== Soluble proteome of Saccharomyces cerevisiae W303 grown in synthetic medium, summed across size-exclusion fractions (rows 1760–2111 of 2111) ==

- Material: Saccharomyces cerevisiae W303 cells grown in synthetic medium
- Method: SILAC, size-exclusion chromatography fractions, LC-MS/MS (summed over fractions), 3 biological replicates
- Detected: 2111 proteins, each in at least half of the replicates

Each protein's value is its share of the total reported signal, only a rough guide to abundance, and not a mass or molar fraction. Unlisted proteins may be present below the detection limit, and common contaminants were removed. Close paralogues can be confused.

Gene name	Share (ppm)
TMN2	3.7
VPS17	3.7
TRS120	3.6
ERV46	3.6
SSA3	3.6
NHP10	3.6
BDP1	3.6
SDT1	3.6
YBR225W	3.5
SRB7	3.5
MDM20	3.5
TOM40	3.5
HIS2	3.5
RAD50	3.5
OSM1	3.5
RPA14	3.5
FOL1	3.4
EUG1	3.4
PMT5	3.4
HEM12	3.4
BEM3	3.4
RSM25	3.4
SPC19	3.4
SGT1	3.4
RSM26	3.4
CDC24	3.3
HOS3	3.3
NAB6	3.3
RBK1	3.3
RTT107	3.3
RRT2	3.3
SAM3	3.3
VPS35	3.3
MKS1	3.3
IWR1	3.3
SDS3	3.3
CHD1	3.3
TBF1	3.3
EMP24	3.2
DUO1	3.2
YHR112C	3.2
SAC1	3.2
URK1	3.2
DSD1	3.1
SUS1	3.1
RSM19	3.1
SGD1	3.1
RRT14	3.1
FYV8	3.1
EFM4	3.1
SGF29	3
NGL2	3
GON7	3
YIP5	3
TVP18	3
CNS1	3
GTS1	3
ALD2	3
GRX6	3
SFB2	3
TIM50	3
TRM9	3
NPR1	2.9
VPS28	2.9
PAR32	2.9
CDD1	2.9
GDT1	2.9
RCY1	2.9
MRPL44	2.9
ERP2	2.9
RRP43	2.9
DMA2	2.9
NAM7	2.9
ABZ2	2.9
YJU3	2.9
YVH1	2.9
COG5	2.8
VPS53	2.8
SNC1	2.8
TRZ1	2.8
TRS31	2.8
DSE4	2.8
YFH7	2.8
OPY1	2.8
TFC7	2.8
NPY1	2.8
ADH5	2.8
EHD3	2.8
RKM1	2.8
TAF11	2.7
NBP2	2.7
DUG3	2.7
VPS5	2.7
YJL133C-A	2.7
CBR1	2.7
SWI1	2.7
KAE1	2.7
HEM4	2.6
RBA50	2.6
IKI1	2.6
TLG2	2.6
GCN5	2.6
MNN1	2.6
CPD1	2.6
TRM5	2.6
OTU1	2.6
YCR043C	2.6
SDC1	2.6
MIX23	2.6
NRP1	2.6
PBA1	2.6
MAD2	2.5
BIK1	2.5
YJR142W	2.5
VPS29	2.5
YCK1	2.5
FAF1	2.5
SRB6	2.5
RNH70	2.5
CFT2	2.5
SDS23	2.5
CAB1	2.5
SPC34	2.5
PPM1	2.4
CGI121	2.4
OCH1	2.4
MSS116	2.4
CNA1	2.4
TFB1	2.4
RXT3	2.4
MLC2	2.3
CLA4	2.3
PAP2	2.3
COX23	2.3
MRP4	2.3
TSR3	2.3
YMR130W	2.3
RCM1	2.3
UIP3	2.3
CYK3	2.3
SPT3	2.2
YAP1	2.2
NUP188	2.2
SUN4/SIM1	2.2
SLH1	2.2
DAM1	2.2
ABZ1	2.2
RAD53	2.1
POL3	2.1
LEM3	2.1
MPD1	2.1
PRP8	2.1
YGR210C	2.1
YPI1	2.1
BDH2	2.1
MRE11	2.1
VHS3	2.1
CNM67	2.1
SLX9	2
MCM5	2
TRS130	2
MRPL13	2
SYN8	2
UGA2	2
TRL1	2
RML2	2
YPT52	2
DBP7	2
SNF12	2
STE50	1.9
MTR10	1.9
VPS74	1.9
PEP8	1.9
MRPS17	1.9
IES4	1.9
GIP3	1.9
LAG2	1.9
RSM24	1.9
SWP82	1.9
MRN1	1.8
SPE4	1.8
YKL023W	1.8
HAT1	1.8
YHL017W	1.8
GEF1	1.8
MED7	1.8
HOS4	1.8
FOL3	1.7
MIR1	1.7
PIH1	1.7
MRC1	1.7
RIM20	1.7
CMK1	1.7
SPT7	1.7
NAT3	1.7
SRX1	1.7
TDA2	1.7
BOI2	1.7
MRPL9	1.7
ATP11	1.7
SNF6	1.7
IFH1	1.6
PHO23	1.6
MKC7	1.6
SQS1	1.6
SNF5	1.6
YML108W	1.6
MNN10	1.6
DCD1	1.6
PAH1	1.6
PUF3	1.6
AXL2	1.6
DSC2	1.6
POL31	1.6
KTR6	1.6
YBR062C	1.5
SEH1	1.5
YDR061W	1.5
BAP2	1.5
INM2	1.5
SET3	1.5
PSG1	1.5
MRPL15	1.5
TUB4	1.5
GDE1	1.5
SIP1	1.5
IOC2	1.5
GNT1	1.5
MRPS5	1.5
REX2	1.5
NCP1	1.5
FMP52	1.4
SAC7	1.4
NOP53	1.4
TAF7	1.4
MRPS9	1.4
LRP1	1.4
ERV41	1.4
TOF1	1.4
DMA1	1.4
TFC1	1.4
BUD32	1.4
KAP120	1.4
IFA38	1.4
STB3	1.4
YLR287C	1.4
EHT1	1.4
ROT2	1.3
YER152C	1.3
VID22	1.3
UTR1	1.3
MED11	1.3
NNR2	1.3
ECM32	1.3
MRPL7	1.3
SUA5	1.3
POF1	1.3
YPL245W	1.3
TOP2	1.3
TFB5	1.3
YGR127W	1.3
BUD7	1.3
UBP13	1.3
COX5A/COX5B	1.3
OPI10	1.2
APA2	1.2
FSH3	1.2
PRP6	1.2
VAR1	1.2
HBN1	1.2
MAF1	1.2
MRM1	1.2
DJP1	1.2
SLF1	1.1
EXO84	1.1
EXO70	1.1
VID28	1.1
RGD1	1.1
THI80	1.1
RSA4	1.1
YIM1	1.1
FAT1	1.1
TRM2	1.1
TEX1	1.1
CHS3	1
YNL040W	1
SEN1	1
SLM4	1
IES1	1
DPB2	1
PDC5	1
CDC34	0.99
PXL1	0.99
SAF1	0.98
SPP41	0.98
SUA7	0.97
YMR087W	0.96
ARK1	0.93
MFT1	0.92
TSR2	0.9
DUF1	0.89
FAD1	0.89
PCL8	0.88
PAM1	0.87
LCB4	0.85
FAR8	0.85
ZNG1	0.85
JJJ1	0.84
TLG1	0.84
LCB1	0.83
TFB3	0.81
CYM1	0.81
ERD2	0.8
YIP1	0.78
POL12	0.76
NUP133	0.74
VTC2	0.74
SSK1	0.73
PTC7	0.72
CEF1	0.71
YTA7	0.71
IRC21	0.71
ERG27	0.65
NAS2	0.65
YNR021W	0.63
ERG9	0.62
SNT1	0.62
YAF9	0.62
VHS2	0.61
CTO1	0.61
MOT3	0.6
FSF1	0.6
LAA1	0.58
MRPL40	0.55
SOG2	0.54
DOT5	0.54
GPA1	0.52
SPE1	0.52
DNF2	0.48
MEF1	0.48
WHI4	0.48
SEC63	0.4
SSL1	0.39
YOR111W	0.38
TDA9	0.35
UPF3	0.3
SMC4	0.29
RSM7	0.24
AYR1	0.23
HER1	0.21
RTT101	0.15
MDE1	0.091